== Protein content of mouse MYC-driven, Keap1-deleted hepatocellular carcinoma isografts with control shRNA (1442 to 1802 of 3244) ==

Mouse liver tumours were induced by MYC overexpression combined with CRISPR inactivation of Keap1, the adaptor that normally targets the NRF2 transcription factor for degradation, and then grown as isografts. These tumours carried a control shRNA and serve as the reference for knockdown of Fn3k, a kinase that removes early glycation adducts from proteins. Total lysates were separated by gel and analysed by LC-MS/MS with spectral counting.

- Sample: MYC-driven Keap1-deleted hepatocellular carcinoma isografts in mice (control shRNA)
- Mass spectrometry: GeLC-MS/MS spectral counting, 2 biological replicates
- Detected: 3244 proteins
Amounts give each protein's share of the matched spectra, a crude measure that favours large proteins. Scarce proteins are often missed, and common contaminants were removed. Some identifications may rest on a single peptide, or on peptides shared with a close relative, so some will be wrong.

Rank	Gene	Description	Abundance (%)	Detected in
1442	Fkbp2	Peptidyl-prolyl cis-trans isomerase FKBP2	0.013	2/2
1443	Pxdn	Peroxidasin homolog	0.013	2/2
1444	Birc6	Dual E2 ubiquitin-conjugating enzyme/E3 ubiquitin-protein ligase BIRC6	0.013	2/2
1445	Ankfy1	Rabankyrin-5	0.013	2/2
1446	Sf3a3	Splicing factor 3A subunit 3	0.013	2/2
1447	Pitpnb	Phosphatidylinositol transfer protein beta isoform	0.013	2/2
1448	Fkbp5	Peptidyl-prolyl cis-trans isomerase FKBP5	0.013	2/2
1449	Mtx1	Metaxin-1	0.013	2/2
1450	Hpcal1	Hippocalcin-like protein 1	0.013	2/2
1451	Ykt6	Synaptobrevin homolog YKT6	0.013	2/2
1452	Gtf2i	General transcription factor II-I	0.013	2/2
1453	Ndufs5	NADH dehydrogenase [ubiquinone] iron-sulfur protein 5	0.013	2/2
1454	Pds5a	Sister chromatid cohesion protein PDS5 homolog A	0.013	2/2
1455	CP013_MOUSE	UPF0585 protein C16orf13 homolog	0.013	2/2
1456	Mia3	Melanoma inhibitory activity protein 3	0.013	2/2
1457	Tnn	Tenascin-N	0.013	2/2
1458	Septin8	Septin-8	0.013	2/2
1459	Rab35	Ras-related protein Rab-35	0.013	2/2
1460	Npepl1	Probable aminopeptidase NPEPL1	0.013	2/2
1461	Prmt5	Protein arginine N-methyltransferase 5	0.013	2/2
1462	Dnmt1	DNA (cytosine-5)-methyltransferase 1	0.013	2/2
1463	Pck2	Phosphoenolpyruvate carboxykinase [GTP], mitochondrial	0.013	2/2
1464	Clint1	Clathrin interactor 1	0.013	2/2
1465	Csnk2a1	Casein kinase II subunit alpha	0.013	2/2
1466	Tsnax	Translin-associated protein X	0.013	2/2
1467	Eps8l2	Epidermal growth factor receptor kinase substrate 8-like protein 2	0.013	2/2
1468	Arl6ip5	PRA1 family protein 3	0.013	2/2
1469	Tsfm	Elongation factor Ts, mitochondrial	0.013	2/2
1470	Cnn3	Calponin-3	0.013	2/2
1471	Mmut	Methylmalonyl-CoA mutase, mitochondrial	0.012	2/2
1472	Mapk14	Mitogen-activated protein kinase 14	0.012	2/2
1473	Syne1	Nesprin-1	0.012	2/2
1474	Rab5b	Ras-related protein Rab-5B	0.012	2/2
1475	Mpp1	55 kDa erythrocyte membrane protein	0.012	2/2
1476	Edc4	Enhancer of mRNA-decapping protein 4	0.012	2/2
1477	Flii	Protein flightless-1 homolog	0.012	2/2
1478	Ctbp2	C-terminal-binding protein 2	0.012	2/2
1479	Xrcc6	X-ray repair cross-complementing protein 6	0.012	2/2
1480	Hmbs	Porphobilinogen deaminase	0.012	2/2
1481	Hnrnpul1	Heterogeneous nuclear ribonucleoprotein U-like protein 1	0.012	2/2
1482	Adi1	Acireductone dioxygenase	0.012	2/2
1483	Nup160	Nuclear pore complex protein Nup160	0.012	2/2
1484	Dnajc8	DnaJ homolog subfamily C member 8	0.012	2/2
1485	Txndc12	Thioredoxin domain-containing protein 12	0.012	2/2
1486	Hip1r	Huntingtin-interacting protein 1-related protein	0.012	2/2
1487	Ufc1	Ubiquitin-fold modifier-conjugating enzyme 1	0.012	2/2
1488	Afdn	Afadin	0.012	2/2
1489	Dync1li1	Cytoplasmic dynein 1 light intermediate chain 1	0.012	2/2
1490	Myo18a	Unconventional myosin-XVIIIa	0.012	2/2
1491	Rbm47	RNA-binding protein 47	0.012	2/2
1492	Hdhd2	Haloacid dehalogenase-like hydrolase domain-containing protein 2	0.012	2/2
1493	Nup37	Nucleoporin Nup37	0.012	2/2
1494	Slc25a20	Mitochondrial carnitine/acylcarnitine carrier protein	0.012	2/2
1495	Atp6v1f	V-type proton ATPase subunit F	0.012	1/2
1496	Lamtor1	Ragulator complex protein LAMTOR1	0.012	2/2
1497	Pah	Phenylalanine-4-hydroxylase	0.012	2/2
1498	Dhfr	Dihydrofolate reductase	0.012	2/2
1499	Agps	Alkyldihydroxyacetonephosphate synthase, peroxisomal	0.012	2/2
1500	Ndufb9	NADH dehydrogenase [ubiquinone] 1 beta subcomplex subunit 9	0.012	2/2
1501	Ube2d2	Ubiquitin-conjugating enzyme E2 D2	0.012	2/2
1502	Twf2	Twinfilin-2	0.012	2/2
1503	Erlin2	Erlin-2	0.012	2/2
1504	Ldhb	L-lactate dehydrogenase B chain	0.012	2/2
1505	Endog	Endonuclease G, mitochondrial	0.012	2/2
1506	Ciapin1	Anamorsin	0.012	2/2
1507	Sugt1	Protein SGT1 homolog	0.012	2/2
1508	Myef2	Myelin expression factor 2	0.012	2/2
1509	Hdac1	Histone deacetylase 1	0.012	2/2
1510	Nucb2	Nucleobindin-2	0.012	2/2
1511	Ctsc	Dipeptidyl peptidase 1	0.012	2/2
1512	Npm3	Nucleoplasmin-3	0.012	2/2
1513	Eps15l1	Epidermal growth factor receptor substrate 15-like 1	0.012	2/2
1514	Lypla1	Acyl-protein thioesterase 1	0.012	2/2
1515	Mcam	Cell surface glycoprotein MUC18	0.012	2/2
1516	Isoc1	Isochorismatase domain-containing protein 1	0.012	2/2
1517	Naxe	NAD(P)H-hydrate epimerase	0.012	2/2
1518	Srpra	Signal recognition particle receptor subunit alpha	0.012	2/2
1519	Lamp2	Lysosome-associated membrane glycoprotein 2	0.012	2/2
1520	Ero1a	ERO1-like protein alpha	0.012	2/2
1521	Sumo1	Small ubiquitin-related modifier 1	0.012	2/2
1522	Gmppa	Mannose-1-phosphate guanylyltransferase regulatory subunit alpha	0.012	2/2
1523	Supt5h	Transcription elongation factor SPT5	0.012	2/2
1524	Cpsf6	Cleavage and polyadenylation specificity factor subunit 6	0.012	2/2
1525	Chchd3	MICOS complex subunit Mic19	0.012	2/2
1526	Osbpl9	Oxysterol-binding protein-related protein 9	0.012	2/2
1527	Gmfg	Glia maturation factor gamma	0.012	2/2
1528	Plbd2	Putative phospholipase B-like 2	0.012	2/2
1529	Epx	Eosinophil peroxidase	0.012	2/2
1530	Ccdc58	Coiled-coil domain-containing protein 58	0.012	2/2
1531	Sart3	Spliceosome associated factor 3, U4/U6 recycling protein	0.012	2/2
1532	Clpp	ATP-dependent Clp protease proteolytic subunit, mitochondrial	0.012	2/2
1533	Chil3	Chitinase-like protein 3	0.012	2/2
1534	Baz1b	Tyrosine-protein kinase BAZ1B	0.012	2/2
1535	Naa50	N-alpha-acetyltransferase 50	0.012	2/2
1536	Snrpb2	U2 small nuclear ribonucleoprotein B''	0.012	1/2
1537	Bag1	BAG family molecular chaperone regulator 1	0.012	2/2
1538	Hsd17b11	Estradiol 17-beta-dehydrogenase 11	0.012	2/2
1539	Abi1	Abl interactor 1	0.012	2/2
1540	Ufl1	E3 UFM1-protein ligase 1	0.012	2/2
1541	Cpox	Oxygen-dependent coproporphyrinogen-III oxidase, mitochondrial	0.012	2/2
1542	Col6a2	Collagen alpha-2(VI) chain	0.012	2/2
1543	Itga1	Integrin alpha-1	0.012	2/2
1544	Alcam	CD166 antigen	0.012	2/2
1545	Ethe1	Persulfide dioxygenase ETHE1, mitochondrial	0.012	2/2
1546	Csk	Tyrosine-protein kinase CSK	0.012	2/2
1547	Prpf40a	Pre-mRNA-processing factor 40 homolog A	0.012	2/2
1548	Marcks	Myristoylated alanine-rich C-kinase substrate	0.012	2/2
1549	Tbcd	Tubulin-specific chaperone D	0.012	2/2
1550	H2-Ab1	H-2 class II histocompatibility antigen, A-Q beta chain	0.011	2/2
1551	Ncam1	Neural cell adhesion molecule 1	0.011	2/2
1552	Nptn	Neuroplastin	0.011	2/2
1553	Akap9	A-kinase anchor protein 9	0.011	2/2
1554	Nes	Nestin	0.011	2/2
1555	Wdr61	WD repeat-containing protein 61	0.011	2/2
1556	Dnph1	5-hydroxymethyl-dUMP N-hydrolase	0.011	2/2
1557	Plod1	Procollagen-lysine,2-oxoglutarate 5-dioxygenase 1	0.011	2/2
1558	Cops7a	COP9 signalosome complex subunit 7a	0.011	2/2
1559	Copg2	Coatomer subunit gamma-2	0.011	2/2
1560	Basp1	Brain acid soluble protein 1	0.011	2/2
1561	Ssrp1	FACT complex subunit SSRP1	0.011	2/2
1562	Tnpo2	Transportin-2	0.011	2/2
1563	Lnpep	Leucyl-cystinyl aminopeptidase	0.011	2/2
1564	Synj2bp	Synaptojanin-2-binding protein	0.011	2/2
1565	Gna11	Guanine nucleotide-binding protein subunit alpha-11	0.011	2/2
1566	Fam136a	Protein FAM136A	0.011	2/2
1567	Rnmt	mRNA cap guanine-N(7) methyltransferase	0.011	2/2
1568	Gcdh	Glutaryl-CoA dehydrogenase, mitochondrial	0.011	2/2
1569	Adprh	ADP-ribosylhydrolase ARH1	0.011	2/2
1570	Arpin	Arpin	0.011	1/2
1571	Pea15	Astrocytic phosphoprotein PEA-15	0.011	2/2
1572	Bag6	Large proline-rich protein BAG6	0.011	2/2
1573	Fermt3	Fermitin family homolog 3	0.011	2/2
1574	Acot13	Acyl-coenzyme A thioesterase 13	0.011	2/2
1575	Acacb	Acetyl-CoA carboxylase 2	0.011	2/2
1576	Ighg2a	Immunoglobulin heavy constant gamma 2A	0.011	2/2
1577	Mpst	3-mercaptopyruvate sulfurtransferase	0.011	2/2
1578	Ppp4r2	Serine/threonine-protein phosphatase 4 regulatory subunit 2	0.011	2/2
1579	Crot	Peroxisomal carnitine O-octanoyltransferase	0.011	2/2
1580	Ctss	Cathepsin S	0.011	2/2
1581	Tnks1bp1	182 kDa tankyrase-1-binding protein	0.011	2/2
1582	Cdc5l	Cell division cycle 5-like protein	0.011	2/2
1583	Atp5if1	ATPase inhibitor, mitochondrial	0.011	2/2
1584	Ndufb7	NADH dehydrogenase [ubiquinone] 1 beta subcomplex subunit 7	0.011	2/2
1585	Srp14	Signal recognition particle 14 kDa protein	0.011	2/2
1586	Pafah1b3	Platelet-activating factor acetylhydrolase IB subunit alpha1	0.011	2/2
1587	Nop10	H/ACA ribonucleoprotein complex subunit 3	0.011	1/2
1588	Ist1	IST1 homolog	0.011	2/2
1589	Dusp3	Dual specificity protein phosphatase 3	0.011	2/2
1590	P03987	Ig gamma-3 chain C region	0.011	2/2
1591	Pdlim7	PDZ and LIM domain protein 7	0.011	2/2
1592	Ncstn	Nicastrin	0.011	2/2
1593	Stx12	Syntaxin-12	0.011	2/2
1594	Mrps23	Small ribosomal subunit protein mS23	0.011	2/2
1595	Rps6ka1	Ribosomal protein S6 kinase alpha-1	0.011	2/2
1596	Itih3	Inter-alpha-trypsin inhibitor heavy chain H3	0.011	2/2
1597	Acot2	Acyl-coenzyme A thioesterase 2, mitochondrial	0.011	2/2
1598	Ddi2	Protein DDI1 homolog 2	0.011	2/2
1599	Sqrdl	Sulfide:quinone oxidoreductase, mitochondrial	0.011	2/2
1600	Samm50	Sorting and assembly machinery component 50 homolog	0.011	2/2
1601	Purb	Transcriptional regulator protein Pur-beta	0.011	2/2
1602	Larp1	La-related protein 1	0.011	2/2
1603	Ilf3	Interleukin enhancer-binding factor 3	0.011	2/2
1604	Cda	Cytidine deaminase	0.011	2/2
1605	Eif1	Eukaryotic translation initiation factor 1	0.011	2/2
1606	Sh3gl1	Endophilin-A2	0.011	2/2
1607	Actl6a	Actin-like protein 6A	0.011	2/2
1608	Ndufb6	NADH dehydrogenase [ubiquinone] 1 beta subcomplex subunit 6	0.011	2/2
1609	Ddx42	ATP-dependent RNA helicase DDX42	0.011	2/2
1610	Ca2	Carbonic anhydrase 2	0.011	2/2
1611	Ighm	Immunoglobulin heavy constant mu	0.011	2/2
1612	Trip12	E3 ubiquitin-protein ligase TRIP12	0.011	2/2
1613	Fnta	Protein farnesyltransferase/geranylgeranyltransferase type-1 subunit alpha	0.011	2/2
1614	Pbdc1	Protein PBDC1	0.011	2/2
1615	Pdgfrb	Platelet-derived growth factor receptor beta	0.011	2/2
1616	Gale	UDP-glucose 4-epimerase	0.011	2/2
1617	Gnmt	Glycine N-methyltransferase	0.011	2/2
1618	Hcfc1	Host cell factor 1	0.011	2/2
1619	Itgb5	Integrin beta-5	0.011	2/2
1620	Itga5	Integrin alpha-5	0.011	2/2
1621	Luc7l3	Luc7-like protein 3	0.011	2/2
1622	Omp	Olfactory marker protein	0.011	2/2
1623	Sbds	Ribosome maturation protein SBDS	0.011	2/2
1624	Pef1	Peflin	0.011	2/2
1625	Arfgef1	Brefeldin A-inhibited guanine nucleotide-exchange protein 1	0.011	2/2
1626	Cbr2	Carbonyl reductase [NADPH] 2	0.011	2/2
1627	Parva	Alpha-parvin	0.011	2/2
1628	Aox1	Aldehyde oxidase 1	0.011	2/2
1629	Rras	Ras-related protein R-Ras	0.011	2/2
1630	Dnajb11	DnaJ homolog subfamily B member 11	0.011	2/2
1631	Aldoc	Fructose-bisphosphate aldolase C	0.011	2/2
1632	Coro7	Coronin-7	0.011	2/2
1633	Nceh1	Neutral cholesterol ester hydrolase 1	0.011	2/2
1634	Adpgk	ADP-dependent glucokinase	0.011	2/2
1635	Dcaf8	DDB1- and CUL4-associated factor 8	0.011	2/2
1636	Mdp1	Magnesium-dependent phosphatase 1	0.01	2/2
1637	Hexa	Beta-hexosaminidase subunit alpha	0.01	2/2
1638	Ncbp1	Nuclear cap-binding protein subunit 1	0.01	2/2
1639	Rpa1	Replication protein A 70 kDa DNA-binding subunit	0.01	2/2
1640	Mms19	MMS19 nucleotide excision repair protein homolog	0.01	2/2
1641	Acsm3	Acyl-coenzyme A synthetase ACSM3, mitochondrial	0.01	2/2
1642	Cdk1	Cyclin-dependent kinase 1	0.01	2/2
1643	Apmap	Adipocyte plasma membrane-associated protein	0.01	2/2
1644	Gorasp2	Golgi reassembly-stacking protein 2	0.01	2/2
1645	Dpp7	Dipeptidyl peptidase 2	0.01	2/2
1646	Ndufb11	NADH dehydrogenase [ubiquinone] 1 beta subcomplex subunit 11, mitochondrial	0.01	2/2
1647	Lrrc15	Leucine-rich repeat-containing protein 15	0.01	2/2
1648	Nckap1	Nck-associated protein 1	0.01	2/2
1649	P4ha2	Prolyl 4-hydroxylase subunit alpha-2	0.01	2/2
1650	Pir	Pirin	0.01	2/2
1651	Magoh	Protein mago nashi homolog	0.01	2/2
1652	Ifi204	Interferon-activable protein 204	0.01	2/2
1653	Tm9sf3	Transmembrane 9 superfamily member 3	0.01	2/2
1654	Mrpl46	Large ribosomal subunit protein mL46	0.01	2/2
1655	Ckm	Creatine kinase M-type	0.01	1/2
1656	Hmox1	Heme oxygenase 1	0.01	2/2
1657	Bola1	BolA-like protein 1	0.01	1/2
1658	Top2a	DNA topoisomerase 2-alpha	0.01	2/2
1659	Bsg	Basigin	0.01	2/2
1660	Mtdh	Protein LYRIC	0.01	2/2
1661	Bin1	Myc box-dependent-interacting protein 1	0.01	2/2
1662	Lamp1	Lysosome-associated membrane glycoprotein 1	0.01	2/2
1663	Lima1	LIM domain and actin-binding protein 1	0.01	2/2
1664	Dis3	Exosome complex exonuclease RRP44	0.01	2/2
1665	Cops8	COP9 signalosome complex subunit 8	0.01	2/2
1666	Tor1aip1	Torsin-1A-interacting protein 1	0.01	2/2
1667	Comtd1	Catechol O-methyltransferase domain-containing protein 1	0.01	2/2
1668	Rab21	Ras-related protein Rab-21	0.01	2/2
1669	Thy1	Thy-1 membrane glycoprotein	0.01	2/2
1670	Gls	Glutaminase kidney isoform, mitochondrial	0.01	2/2
1671	Ap3d1	AP-3 complex subunit delta-1	0.01	2/2
1672	Elp1	Elongator complex protein 1	0.01	2/2
1673	Mettl7b	Methyltransferase-like protein 7B	0.01	2/2
1674	Raver1	Ribonucleoprotein PTB-binding 1	0.01	2/2
1675	Xrcc5	X-ray repair cross-complementing protein 5	0.01	2/2
1676	Rbm8a	RNA-binding protein 8A	0.01	2/2
1677	Nipsnap3b	Protein NipSnap homolog 3B	0.01	2/2
1678	U2surp	U2 snRNP-associated SURP motif-containing protein	0.01	2/2
1679	Dctn3	Dynactin subunit 3	0.01	2/2
1680	Elac2	Zinc phosphodiesterase ELAC protein 2	0.01	2/2
1681	Il1rn	Interleukin-1 receptor antagonist protein	0.01	2/2
1682	Pfdn5	Prefoldin subunit 5	0.01	2/2
1683	Selenof	Selenoprotein F	0.01	2/2
1684	Ssr1	Translocon-associated protein subunit alpha	0.01	2/2
1685	Erc1	ELKS/Rab6-interacting/CAST family member 1	0.01	2/2
1686	Fam98b	Protein FAM98B	0.01	2/2
1687	Gltp	Glycolipid transfer protein	0.0099	2/2
1688	Usp15	Ubiquitin carboxyl-terminal hydrolase 15	0.0099	2/2
1689	Pycard	Apoptosis-associated speck-like protein containing a CARD	0.0099	2/2
1690	Acp6	Lysophosphatidic acid phosphatase type 6	0.0099	2/2
1691	Drg2	Developmentally-regulated GTP-binding protein 2	0.0099	2/2
1692	Lactb	Serine beta-lactamase-like protein LACTB, mitochondrial	0.0099	2/2
1693	Tbc1d15	TBC1 domain family member 15	0.0099	2/2
1694	Ints3	Integrator complex subunit 3	0.0099	2/2
1695	Atp2b4	Plasma membrane calcium-transporting ATPase 4	0.0099	2/2
1696	Lpp	Lipoma-preferred partner homolog	0.0099	2/2
1697	Irf2bpl	Probable E3 ubiquitin-protein ligase IRF2BPL	0.0099	2/2
1698	Psmg1	Proteasome assembly chaperone 1	0.0099	2/2
1699	Ctage5	cTAGE family member 5	0.0098	2/2
1700	Arg1	Arginase-1	0.0098	2/2
1701	Asna1		0.0098	2/2
1702	Acad8	Isobutyryl-CoA dehydrogenase, mitochondrial	0.0098	2/2
1703	Pnpt1	Polyribonucleotide nucleotidyltransferase 1, mitochondrial	0.0098	2/2
1704	Rab4b	Ras-related protein Rab-4B	0.0098	2/2
1705	Supt6h	Transcription elongation factor SPT6	0.0098	2/2
1706	Gbp2	Guanylate-binding protein 2	0.0098	2/2
1707	Emc7	Endoplasmic reticulum membrane protein complex subunit 7	0.0098	2/2
1708	Mup2	Major urinary protein 2	0.0097	2/2
1709	Spag9	C-Jun-amino-terminal kinase-interacting protein 4	0.0097	2/2
1710	Aip	AH receptor-interacting protein	0.0097	2/2
1711	Camk2d	Calcium/calmodulin-dependent protein kinase type II subunit delta	0.0097	2/2
1712	Colec12	Collectin-12	0.0097	2/2
1713	Rnase4	Ribonuclease 4	0.0097	2/2
1714	Ctsl	Procathepsin L	0.0097	2/2
1715	Nop2	28S rRNA (cytosine-C(5))-methyltransferase	0.0097	2/2
1716	Ndrg1	Protein NDRG1	0.0097	2/2
1717	Plekho2	Pleckstrin homology domain-containing family O member 2	0.0096	2/2
1718	Ppp5c	Serine/threonine-protein phosphatase 5	0.0096	2/2
1719	Eps15	Epidermal growth factor receptor substrate 15	0.0096	2/2
1720	Acbd3	Golgi resident protein GCP60	0.0096	2/2
1721	Gcat	2-amino-3-ketobutyrate coenzyme A ligase, mitochondrial	0.0096	2/2
1722	Rrm2	Ribonucleoside-diphosphate reductase subunit M2	0.0096	2/2
1723	Nudcd1	NudC domain-containing protein 1	0.0096	2/2
1724	Pdcd4	Programmed cell death protein 4	0.0096	2/2
1725	Lgals9	Galectin-9	0.0096	2/2
1726	Pspc1	Paraspeckle component 1	0.0096	2/2
1727	Sparc	SPARC	0.0095	2/2
1728	Rras2	Ras-related protein R-Ras2	0.0095	2/2
1729	Hint2	Adenosine 5'-monophosphoramidase HINT2	0.0095	2/2
1730	Ptgr2	Prostaglandin reductase 2	0.0095	2/2
1731	Ergic1	Endoplasmic reticulum-Golgi intermediate compartment protein 1	0.0095	2/2
1732	Pelp1	Proline-, glutamic acid- and leucine-rich protein 1	0.0095	2/2
1733	Cep290	Centrosomal protein of 290 kDa	0.0095	2/2
1734	Ppm1a	Protein phosphatase 1A	0.0095	2/2
1735	Zmpste24	CAAX prenyl protease 1 homolog	0.0095	2/2
1736	Clasp1	CLIP-associating protein 1	0.0095	2/2
1737	Vbp1	Prefoldin subunit 3	0.0095	2/2
1738	Rps6ka3	Ribosomal protein S6 kinase alpha-3	0.0094	2/2
1739	Ncln	BOS complex subunit NCLN	0.0094	2/2
1740	Sptlc1	Serine palmitoyltransferase 1	0.0094	2/2
1741	Sec63	Translocation protein SEC63 homolog	0.0094	2/2
1742	Tes	Testin	0.0094	2/2
1743	Mpi	Mannose-6-phosphate isomerase	0.0094	2/2
1744	Mpo	Myeloperoxidase	0.0094	2/2
1745	Ckap5	Cytoskeleton-associated protein 5	0.0094	2/2
1746	Golga3	Golgin subfamily A member 3	0.0094	2/2
1747	Mrpl11	Large ribosomal subunit protein uL11m	0.0093	2/2
1748	Map2k2	Dual specificity mitogen-activated protein kinase kinase 2	0.0093	2/2
1749	Anp32e	Acidic leucine-rich nuclear phosphoprotein 32 family member E	0.0093	2/2
1750	Ociad1	OCIA domain-containing protein 1	0.0093	2/2
1751	Zadh2	Zinc-binding alcohol dehydrogenase domain-containing protein 2	0.0093	2/2
1752	Gna13	Guanine nucleotide-binding protein subunit alpha-13	0.0093	2/2
1753	Ctbp1	C-terminal-binding protein 1	0.0093	2/2
1754	Coq9	Ubiquinone biosynthesis protein COQ9, mitochondrial	0.0093	2/2
1755	Pycr3	Pyrroline-5-carboxylate reductase 3	0.0093	2/2
1756	Ppih	Peptidyl-prolyl cis-trans isomerase H	0.0092	2/2
1757	Fen1	Flap endonuclease 1	0.0092	2/2
1758	Srp54	Signal recognition particle subunit SRP54	0.0092	2/2
1759	Lyn	Tyrosine-protein kinase Lyn	0.0092	2/2
1760	Pi4ka	Phosphatidylinositol 4-kinase alpha	0.0092	2/2
1761	Raly	RNA-binding protein Raly	0.0092	2/2
1762	Rpl29	Large ribosomal subunit protein eL29	0.0092	2/2
1763	Ptges2	Prostaglandin E synthase 2	0.0092	2/2
1764	Hck	Tyrosine-protein kinase HCK	0.0092	2/2
1765	Srrm2	Serine/arginine repetitive matrix protein 2	0.0092	2/2
1766	Srrm1	Serine/arginine repetitive matrix protein 1	0.0091	2/2
1767	Dcakd	Dephospho-CoA kinase domain-containing protein	0.0091	2/2
1768	Tmem214	Transmembrane protein 214	0.0091	2/2
1769	Pcmt1	Protein-L-isoaspartate(D-aspartate) O-methyltransferase	0.0091	2/2
1770	Plcb3	1-phosphatidylinositol 4,5-bisphosphate phosphodiesterase beta-3	0.0091	2/2
1771	Cast	Calpastatin	0.0091	2/2
1772	Ndufb5	NADH dehydrogenase [ubiquinone] 1 beta subcomplex subunit 5, mitochondrial	0.009	2/2
1773	Vps26b	Vacuolar protein sorting-associated protein 26B	0.009	2/2
1774	Rhob	Rho-related GTP-binding protein RhoB	0.009	2/2
1775	Cenpv	Centromere protein V	0.009	2/2
1776	Enpp1	Ectonucleotide pyrophosphatase/phosphodiesterase family member 1	0.009	2/2
1777	Pcolce	Procollagen C-endopeptidase enhancer 1	0.009	2/2
1778	Ppp1r12a	Protein phosphatase 1 regulatory subunit 12A	0.0089	2/2
1779	Osbp	Oxysterol-binding protein 1	0.0089	2/2
1780	Gnpda1	Glucosamine-6-phosphate deaminase 1	0.0089	2/2
1781	Hydin	Hydrocephalus-inducing protein	0.0089	2/2
1782	Usp4	Ubiquitin carboxyl-terminal hydrolase 4	0.0089	2/2
1783	Steap3	Metalloreductase STEAP3	0.0089	2/2
1784	Hgs	Hepatocyte growth factor-regulated tyrosine kinase substrate	0.0089	2/2
1785	Itga6	Integrin alpha-6	0.0089	2/2
1786	Gpc1	Glypican-1	0.0089	2/2
1787	Faf2	FAS-associated factor 2	0.0089	2/2
1788	Pccb	Propionyl-CoA carboxylase beta chain, mitochondrial	0.0089	2/2
1789	Smarca4	SWI/SNF-related matrix-associated actin-dependent regulator of chromatin subfamily A member 4	0.0088	2/2
1790	Fkbp8	Peptidyl-prolyl cis-trans isomerase FKBP8	0.0088	2/2
1791	Pdcd5	Programmed cell death protein 5	0.0088	2/2
1792	Smchd1	Structural maintenance of chromosomes flexible hinge domain-containing protein 1	0.0088	2/2
1793	Aldh7a1	Alpha-aminoadipic semialdehyde dehydrogenase	0.0088	2/2
1794	Mylpf	Myosin regulatory light chain 2, skeletal muscle isoform	0.0088	1/2
1795	Ccar1	Cell division cycle and apoptosis regulator protein 1	0.0088	2/2
1796	Uba3	NEDD8-activating enzyme E1 catalytic subunit	0.0088	2/2
1797	Nudt5	ADP-sugar pyrophosphatase	0.0087	2/2
1798	Wdr77	Methylosome protein WDR77	0.0087	2/2
1799	Fhl2	Four and a half LIM domains protein 2	0.0087	2/2
1800	Top1	DNA topoisomerase 1	0.0087	2/2
1801	Golga7	Golgin subfamily A member 7	0.0087	2/2
1802	Zpr1	Zinc finger protein ZPR1	0.0087	2/2